# HPRT1 Hypoxanthine phosphoribosyltransferase in Felis catus [A0ABI7ZXS3]

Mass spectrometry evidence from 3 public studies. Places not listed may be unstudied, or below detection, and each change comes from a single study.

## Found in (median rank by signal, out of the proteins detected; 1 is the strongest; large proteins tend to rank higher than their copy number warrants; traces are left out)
brain: #390 of 1300 (1 study)
oocytes: #770 of 3200 (1 study)
renal medulla: #1100 of 2400 (1 study)
renal cortex: #1300 of 2600 (1 study)